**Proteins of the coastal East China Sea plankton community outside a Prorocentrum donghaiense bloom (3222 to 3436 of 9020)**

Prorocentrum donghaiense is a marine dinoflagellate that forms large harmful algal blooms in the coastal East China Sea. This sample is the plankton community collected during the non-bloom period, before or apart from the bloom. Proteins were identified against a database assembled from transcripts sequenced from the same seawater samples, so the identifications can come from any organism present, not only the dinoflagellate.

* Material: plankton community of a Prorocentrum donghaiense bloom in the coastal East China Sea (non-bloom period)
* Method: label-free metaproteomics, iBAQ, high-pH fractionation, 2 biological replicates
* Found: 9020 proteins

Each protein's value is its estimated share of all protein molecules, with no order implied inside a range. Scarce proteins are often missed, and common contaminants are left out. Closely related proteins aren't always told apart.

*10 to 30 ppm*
* At4g16580 – 1-280 274 1113 Probable protein phosphatase 2C 55 from Arabidopsis thaliana
* CL10096.Contig3_All – 1-80 118 357 dynein light chain 8-like E from Alexandrium fundyense
* CL11102.Contig3_All – 1-817 63 2513 PREDICTED: cell division cycle 5-like protein-like from Setaria italica
* CL128.Contig1_All – 1-694 53 2134 putative plastid transketolase from Isochrysis galbana
* CL13203.Contig4_All – 1-191 541 1113 FKBP type peptidylprolyl isomerase from Emiliania huxleyi
* CL1328.Contig4_All – 1-299 507 1403 hypothetical protein THAOC_03902, partial from Thalassiosira oceanica
* CL13877.Contig4_All – 1-385 131 1285 hypothetical protein SELMODRAFT_146093 from Selaginella moellendorffii
* CL13933.Contig6_All – 1-223 424 1092 unknown from Noctiluca scintillans
* CL14483.Contig1_All – 1-259 97 873 hypothetical protein EMIHUDRAFT_441908 from Emiliania huxleyi
* CL1464.Contig1_All – 1-164 17 508 hypothetical protein THAOC_06278 from Thalassiosira oceanica
* CL1494.Contig3_All – 1-193 48 626 ribosomal protein S7 from Karlodinium veneficum
* CL15308.Contig3_All – 1-398 81 1274 cell surface protein p43 from Lingulodinium polyedrum
* CL15316.Contig1_All – 1-188 9 572 RNA binding protein from Nannochloropsis gaditana
* CL15719.Contig4_All – 1-439 283 1599 Malonyl-CoA-acyl carrier protein transacylase, mitochondrial from Auxenochlorella protothecoides
* CL16336.Contig3_All
* CL17506.Contig1_All – 1-369 37 1143 ATP synthase from Thalassiosira pseudonana
* CL18236.Contig5_All
* CL20012.Contig1_All – 1-339 57 1073 light-harvesting protein, partial from Symbiodinium sp. C3
* CL20732.Contig1_All – 1-230 624 1313 hypothetical protein AURANDRAFT_62371 from Aureococcus anophagefferens
* CL21632.Contig3_All – 1-208 84 707 60S ribosomal protein L13e from Galdieria sulphuraria
* CL22065.Contig2_All – 1-501 116 1618 6-phosphogluconate dehydrogenase from Galdieria sulphuraria
* CL22583.Contig2_All – 1-209 22 648 hypothetical protein THAOC_32138 from Thalassiosira oceanica
* CL22598.Contig1_All – 1-627 1288 3168 predicted protein from Physcomitrella patens
* CL23116.Contig3_All – 1-209 8 634 hypothetical protein AMTR_s00001p00252660 from Amborella trichopoda
* CL23473.Contig1_All – 1-211 55 687 hypothetical protein SORBIDRAFT_02g038990 from Sorghum bicolor
* CL23488.Contig2_All – 1-244 102 833 hypothetical protein M569_00498, partial from Genlisea aurea
* CL24188.Contig2_All – 1-224 405 1076 light-harvesting protein, partial from Symbiodinium sp. C3
* CL26386.Contig2_All – 1-231 689 1381 Glycine-rich cell wall structural protein 1.8 from Phaseolus vulgaris
* CL27756.Contig3_All – 1-329 26 1012 predicted protein from Thalassiosira pseudonana
* CL282.Contig3_All – 1-404 18 1229 PREDICTED: 2-alkenal reductase (NADP(+)-dependent)-like from Eucalyptus grandis
* CL28278.Contig4_All – 1-440 114 1433 hypothetical protein AURANDRAFT_32664 from Aureococcus anophagefferens
* CL28469.Contig1_All – 1-193 29 607 fucoxanthin chlorophyll a/c protein from Phaeodactylum tricornutum
* CL2903.Contig3_All
* CL29958.Contig2_All – 1-342 386 1411 Aldo/keto reductase from Coccomyxa subellipsoidea
* CL3004.Contig3_All – 1-145 275 709 predicted protein from Micromonas sp. RCC299
* CL30841.Contig5_All – 1-183 341 889 hypothetical protein PPTG_18491 from Phytophthora parasitica
* CL3128.Contig1_All – 1-164 169 660 PREDICTED: CBL-interacting serine/threonine-protein kinase 11-like from Nicotiana tomentosiformis
* CL32652.Contig5_All
* CL32915.Contig3_All – 1-470 46 1455 chloroplast translation factor Ts from Heterocapsa triquetra
* CL33230.Contig3_All – 1-133 66 464 predicted protein from Micromonas pusilla
* CL33378.Contig2_All – 1-197 250 840 hypothetical protein MICPUN_59023 from Micromonas sp. RCC299
* CL33838.Contig2_All – 1-325 119 1093 hypothetical protein GUITHDRAFT_80385 from Guillardia theta
* CL3441.Contig2_All – 1-214 81 722 ATP synthase subunit from Saprolegnia parasitica
* CL35249.Contig2_All – 1-121 87 449 hypothetical protein THAOC_00279 from Thalassiosira oceanica
* CL35753.Contig1_All – 1-103 48 356 predicted protein from Phaeodactylum tricornutum
* CL36545.Contig3_All – 1-347 55 1095 branched chain amino acid aminotransferase from Ectocarpus siliculosus
* CL38991.Contig1_All – 1-607 252 2072 PREDICTED: DEAD-box ATP-dependent RNA helicase 37-like from Eucalyptus grandis
* CL40633.Contig2_All – 1-2035 54 6158 hypothetical protein GUITHDRAFT_68771 from Guillardia theta
* CL41814.Contig1_All – 1-120 4 363 photosystem I subunit II (chloroplast) from Rhizosolenia imbricata
* CL43650.Contig4_All – 1-136 4 411 splicing arginine serine-rich 1 9 from Nannochloropsis gaditana
* CL45040.Contig2_All – 1-866 193 2790 predicted protein from Micromonas sp. RCC299
* CL45578.Contig2_All – 1-148 9 452 large subunit ribosomal protein L27Ae, cytoplasmic from Guillardia theta
* CL4663.Contig7_All – 1-663 192 2180 transketolase from Thalassiosira pseudonana
* CL49648.Contig1_All – 1-351 39 1091 hypothetical protein SORBIDRAFT_08g016780 from Sorghum bicolor
* CL51872.Contig1_All – 1-225 3 677 selenoprotein from Aureococcus anophagefferens
* CL52269.Contig3_All
* CL5374.Contig2_All – 1-200 67 666 hypothetical protein EMIHUDRAFT_442198 from Emiliania huxleyi
* CL54688.Contig2_All_1
* CL55485.Contig3_All – 1-223 13 681 hypothetical protein VOLCADRAFT_106956 from Volvox carteri
* CL56506.Contig2_All – 1-425 353 1627 hypothetical protein EMIHUDRAFT_102634 from Emiliania huxleyi
* CL56711.Contig2_All – 1-490 32 1501 kinesin family-like protein from Ectocarpus siliculosus
* CL56822.Contig2_All – 1-278 194 1027 hypothetical protein EMIHUDRAFT_213463 from Emiliania huxleyi
* CL56995.Contig2_All – 1-239 23 739 hypothetical protein THAOC_34210 from Thalassiosira oceanica
* CL57557.Contig2_All – 1-167 19 519 calciumdependent protein 4 putative from Albugo laibachii
* CL59167.Contig2_All – 1-153 3 461 large subunit ribosomal protein L24e_1, cytoplasmic from Guillardia theta
* CL60157.Contig3_All – 1-711 65 2197 hypothetical protein H257_18435 from Aphanomyces astaci
* CL61190.Contig1_All – 1-625 135 2009 predicted protein from Micromonas sp. RCC299
* CL6133.Contig2_All – 1-324 89 1060 hypothetical protein VITISV_029075 from Vitis vinifera
* CL61564.Contig1_All – 1-74 359 580 PREDICTED: RNA-binding protein 1 from Solanum lycopersicum
* CL62167.Contig1_All – 1-498 127 1620 predicted protein from Bathycoccus prasinos
* CL62709.Contig2_All – 1-545 190 1824 fumarate hydratase from Nannochloropsis gaditana
* CL63825.Contig2_All – 1-227 78 758 hypothetical protein L915_16056 from Phytophthora parasitica
* CL65862.Contig2_All – 1-142 52 477 predicted protein from Thalassiosira pseudonana
* CL67307.Contig2_All – 1-99 1 297 HSP90 family member from Thalassiosira pseudonana
* CL67430.Contig2_All – 1-1006 141 3158 predicted protein from Physcomitrella patens
* CL67492.Contig1_All – 1-277 134 964 PREDICTED: hypersensitive-induced response protein 1-like isoform X1 from Setaria italica
* CL67651.Contig4_All – 1-673 102 2120 glutamine synthetase, catalytic domain protein protein from Micromonas sp. RCC299
* CL68268.Contig4_All – 1-247 144 884 uncharacterized protein LOC100273347 from Zea mays
* CL68334.Contig1_All – 1-195 44 628 hypothetical protein EMIHUDRAFT_61745 from Emiliania huxleyi
* CL68475.Contig5_All – 1-112 52 387 predicted protein from Physcomitrella patens
* CL68778.Contig3_All – 1-394 284 1465 unknown from Heterocapsa triquetra
* CL68786.Contig6_All – 1-336 95 1102 PREDICTED: GDP-mannose 4,6-dehydratase-like, partial from Cucumis sativus
* CL68918.Contig16_All – 1-347 58 1098 glyceraldehyde-3-phosphate dehydrogenase from Symbiodinium sp. JCUCS-1
* CL68928.Contig2_All – 1-99 116 412 hypothetical protein EMIHUDRAFT_101973 from Emiliania huxleyi
* CL705.Contig34_All from Crypthecodinium cohnii
* CL727.Contig7_All – 1-472 24 1439 V-type proton ATPase subunit B, isoform from Aphanomyces invadans
* CL7332.Contig2_All – 1-456 75 1442 plastid C1 class II fructose bisphosphate aldolase from Heterocapsa triquetra
* CL768.Contig8_All – 1-125 125 499 hypothetical protein CICLE_v10009899mg from Citrus clementina
* CL8383.Contig2_All – 1-835 63 2567 predicted protein from Hordeum vulgare
* CL8460.Contig3_All – 1-439 116 1432 alpha enolase from Thalassiosira pseudonana
* CL9001.Contig4_All – 1-219 237 893 hypothetical protein PHYSODRAFT_359998 from Phytophthora sojae
* CL9394.Contig1_All – 1-97 104 394 histone-like protein from Noctiluca scintillans
* CL943.Contig5_All – 1-207 70 690 hypothetical protein AURANDRAFT_24857 from Aureococcus anophagefferens
* CL9678.Contig6_All – 1-75 2 226 hypothetical protein GUITHDRAFT_165755 from Guillardia theta
* Unigene100222_All – 1-308 36 959 mitochondrial ATP synthase F1 gamma subunit from Karlodinium veneficum
* Unigene101460_All – 1-263 266 1054 hypothetical protein EUTSA_v10017025mg from Eutrema salsugineum
* Unigene106608_All – 1-212 71 706 predicted protein from Physcomitrella patens
* Unigene117004_All from Crypthecodinium cohnii
* Unigene118369_All – 1-895 91 2775 ATP-dependent protease La, variant 6 from Aphanomyces invadans
* Unigene120880_All – 1-289 721 1587 predicted protein from Thalassiosira pseudonana
* Unigene122020_All – 1-112 45 380 acidic ribosomal protein P2 from Pfiesteria piscicida
* Unigene123309_All – 1-301 152 1054 4-diphosphocytidyl-2c-methyl-d-erythritol kinase from Thalassiosira pseudonana
* Unigene123442_All – 1-335 9 1013 hypothetical protein EMIHUDRAFT_104418 from Emiliania huxleyi
* Unigene124154_All – 1-349 434 1480 conserved unknown protein from Ectocarpus siliculosus
* Unigene124862_All
* Unigene125157_All – 1-188 3 566 chloroplast light harvesting complex protein from Heterocapsa triquetra
* Unigene126107_All – 1-212 57 692 predicted protein from Thalassiosira pseudonana
* Unigene129137_All – 1-121 94 456 predicted protein from Phaeodactylum tricornutum
* Unigene137148_All – 1-81 76 318 PREDICTED: glycine-rich protein 2-like from Citrus sinensis
* Unigene137269_All
* Unigene142622_All – 1-194 100 681 predicted protein from Micromonas sp. RCC299
* Unigene144215_All – 1-153 366 824 peptide methionine sulfoxide reductase from Chlamydomonas reinhardtii
* Unigene153582_All – 1-846 15 2552 hypothetical protein H310_09144 from Aphanomyces invadans
* Unigene156478_All – 1-188 21 584 conserved unknown protein from Ectocarpus siliculosus
* Unigene157652_All – 1-966 2 2899 predicted protein from Physcomitrella patens
* Unigene157692_All – 1-378 38 1171 hypothetical protein EMIHUDRAFT_454898 from Emiliania huxleyi
* Unigene159559_All – 1-109 97 423 RNA-binding domain-containing protein from Coccomyxa subellipsoidea
* Unigene161415_All – 1-108 73 396 hypothetical protein GUITHDRAFT_151864 from Guillardia theta
* Unigene161589_All
* Unigene161618_All – 1-105 10 324 predicted protein from Ostreococcus lucimarinus
* Unigene16337_All – 1-175 102 626 RL6, ribosomal protein 6 from Thalassiosira pseudonana
* Unigene167124_All – 1-291 630 1502 hypothetical protein F443_09499 from Phytophthora parasitica
* Unigene176126_All – 1-252 97 852 chloroplast light harvesting complex protein from Heterocapsa triquetra
* Unigene176140_All – 1-225 133 807 rhodopsin from Polarella glacialis
* Unigene176430_All – 1-337 21 1031 chloroplast oxygen-evolving enhancer from Symbiodinium kawagutii
* Unigene176812_All – 1-555 59 1723 mitochondrial ATP synthase F1 alpha subunit-like protein 1 from Karlodinium veneficum
* Unigene177188_All – 1-178 830 1363 hypothetical protein EMIHUDRAFT_98027 from Emiliania huxleyi
* Unigene180083_All – 1-120 146 505 glutaredoxin-like protein from Pfiesteria piscicida
* Unigene181162_All – 1-298 199 1092 predicted protein from Physcomitrella patens
* Unigene181403_All – 1-280 47 886 hypothetical protein EMIHUDRAFT_100056 from Emiliania huxleyi
* Unigene182259_All – 1-123 121 489 conserved unknown protein from Ectocarpus siliculosus
* Unigene183012_All – 1-99 69 365 10 kDa chaperonin from Auxenochlorella protothecoides
* Unigene183834_All – 1-90 59 328 60s ribosomal protein l37a from Nannochloropsis gaditana
* Unigene184414_All
* Unigene184910_All from Paulinella chromatophora
* Unigene185213_All – 1-202 49 654 Rab1 family GTPase (PiYpt1) from Phytophthora infestans
* Unigene191932_All
* Unigene192291_All
* Unigene194808_All
* Unigene20380_All – 1-769 209 2515 pyruvate phosphate dikinase (PPDK) / phosphoenolpyruvate synthase from Galdieria sulphuraria
* Unigene22615_All – 1-110 287 616 predicted protein, partial from Micromonas pusilla
* Unigene23455_All – 1-151 161 613 extrinsic protein in photosystem ii from Nannochloropsis gaditana
* Unigene25268_All – 1-260 65 844 PREDICTED: 40S ribosomal protein S4-3 from Musa acuminata
* Unigene26606_All – 1-285 268 1122 hypothetical protein AURANDRAFT_32974 from Aureococcus anophagefferens
* Unigene287181_All – 1-140 197 616 hypothetical protein PHYSODRAFT_254033 from Phytophthora sojae
* Unigene291105_All – 1-317 42 992 predicted protein from Hordeum vulgare
* Unigene31863_All – 1-446 54 1391 predicted protein putative from Albugo laibachii
* Unigene33424_All – 1-261 58 840 ribosomal protein S2 from Phytophthora parasitica
* Unigene338998_All
* Unigene351185_All – 1-81 30 272 predicted protein from Phaeodactylum tricornutum
* Unigene36226_All
* Unigene366766_All – 1-201 34 636 hypothetical protein THAOC_20855 from Thalassiosira oceanica
* Unigene371049_All – 1-163 12 500 hypothetical protein PHYSODRAFT_355015 from Phytophthora sojae
* Unigene3716_All – 1-171 2 514 kdpg and khg aldolase from Nannochloropsis gaditana
* Unigene392999_All – 1-150 86 535 hypothetical protein VOLCADRAFT_94361 from Volvox carteri
* Unigene40158_All – 1-193 66 644 NCS1 family transporter: cytosine/purines/uracil/thiamine/allantoin from Ostreococcus lucimarinus
* Unigene407462_All
* Unigene408839_All – 1-333 36 1034 hypothetical protein NGA_0605600 from Nannochloropsis gaditana
* Unigene42030_All – 1-112 151 486 hypothetical protein EMIHUDRAFT_237031 from Emiliania huxleyi
* Unigene422328_All – 1-69 63 269 60S acidic ribosomal protein P2 from Karlodinium veneficum
* Unigene422389_All – 1-197 5 595 hypothetical protein THAOC_04305 from Thalassiosira oceanica
* Unigene42427_All – 1-449 124 1470 O-acyltransferase WSD1 from Nannochloropsis gaditana
* Unigene427233_All – 1-164 28 519 predicted protein from Thalassiosira pseudonana
* Unigene430228_All
* Unigene430696_All – 1-252 58 813 putative protein phosphatase 2C 80 from Auxenochlorella protothecoides
* Unigene4349_All – 1-274 478 1299 putative cytochrome b5 reductase from Emiliania huxleyi
* Unigene439840_All – 1-132 28 423 hypothetical protein THAOC_01344 from Thalassiosira oceanica
* Unigene455542_All – 1-85 1 255 hypothetical protein THAOC_29696, partial from Thalassiosira oceanica
* Unigene45835_All – 1-317 122 1072 nucleoside diphosphate kinase, putative from Phytophthora infestans
* Unigene458533_All – 1-278 46 879 predicted protein from Physcomitrella patens
* Unigene461110_All
* Unigene461918_All – 1-250 31 780 hypothetical protein THAOC_21502 from Thalassiosira oceanica
* Unigene466584_All – 1-386 43 1200 acetyl- acetyltransferase from Nannochloropsis gaditana
* Unigene471535_All
* Unigene484243_All – 1-145 82 516 predicted protein from Thalassiosira pseudonana
* Unigene48574_All – 40S ribosomal protein S3a from Ostreococcus lucimarinus
* Unigene486651_All
* Unigene494524_All – 1-90 1 270 hypothetical protein GUITHDRAFT_86435 from Guillardia theta
* Unigene494881_All – 1-307 3 923 ribulose-1,5-bisphosphate carboxylase/oxygenase large subunit (chloroplast) from Myrmecia israelensis
* Unigene498286_All
* Unigene515230_All – 1-146 84 521 hypothetical protein GUITHDRAFT_93934 from Guillardia theta
* Unigene52451_All – 1-239 51 767 light harvesting protein from Emiliania huxleyi
* Unigene52600_All – 1-384 20 1171 H - or Na -translocating F-type, V-type and A-type ATPase (F-ATPase) Superfamily from Phytophthora infestans
* Unigene562905_All – 1-247 36 776 hypothetical protein AURANDRAFT_5527, partial from Aureococcus anophagefferens
* Unigene569652_All – 1-233 2 700 predicted protein from Hordeum vulgare
* Unigene583618_All – 1-94 30 311 10 kda chaperonin from Nannochloropsis gaditana
* Unigene587498_All – 1-85 65 319 elongation factor Tu from Saprolegnia parasitica
* Unigene60734_All – 1-552 171 1826 unnamed protein product from Blastocystis hominis
* Unigene60814_All – 1-200 124 723 vacuolar protein sorting protein 24 from Emiliania huxleyi
* Unigene60946_All
* Unigene64674_All – 1-406 86 1303 predicted protein from Thalassiosira pseudonana
* Unigene6499_All – 1-310 214 1143 PREDICTED: UDP-glucuronic acid decarboxylase 6-like from Musa acuminata
* Unigene65959_All – 1-222 43 708 hypothetical protein AURANDRAFT_18344 from Aureococcus anophagefferens
* Unigene678148_All – 1-38 125 238 hypothetical protein THAOC_25185 from Thalassiosira oceanica
* Unigene68464_All
* Unigene71284_All – 1-406 29 1246 hypothetical protein EMIHUDRAFT_443720 from Emiliania huxleyi
* Unigene71606_All
* Unigene73494_All
* Unigene78239_All – 1-316 16 963 predicted protein from Hordeum vulgare
* Unigene80470_All – 1-234 1 702 light-harvesting Chl a protein 16 from Guillardia theta
* Unigene81541_All – 1-495 416 1900 glycyl-trna synthetase from Nannochloropsis gaditana
* Unigene81725_All – 1-203 71 679 PREDICTED: 60S ribosomal protein L19-3-like from Phoenix dactylifera
* Unigene82273_All – 1-294 140 1021 dehydrogenase reductase sdr family member 13 precursor from Nannochloropsis gaditana
* Unigene82371_All – 1-297 124 1014 Qa-SNARE, SYP4/Tlg2p/Syntaxin 16-type from Coccomyxa subellipsoidea
* Unigene83791_All – 1-171 1 513 hypothetical protein H310_12676 from Aphanomyces invadans
* Unigene83792_All – 1-294 57 938 unknown from Lotus japonicus
* Unigene84234_All – 1-162 352 837 predicted protein from Thalassiosira pseudonana
* Unigene84466_All – 1-320 144 1103 hypothetical protein GUITHDRAFT_158450 from Guillardia theta
* Unigene84550_All – 1-193 303 881 hypothetical protein ARALYDRAFT_339396 from Arabidopsis lyrata
* Unigene85318_All – 1-215 61 705 hypothetical protein EMIHUDRAFT_227563 from Emiliania huxleyi
* Unigene86910_All – 1-230 23 712 3 putative from Albugo laibachii
* Unigene87457_All – 1-125 72 446 conserved unknown protein from Ectocarpus siliculosus
* Unigene89298_All – 1-138 1 414 hypothetical protein EUTSA_v10029042mg from Eutrema salsugineum
* Unigene96807_All
* Unigene98537_All – 1-251 2 754 hypothetical protein THAPSDRAFT_1456 from Thalassiosira pseudonana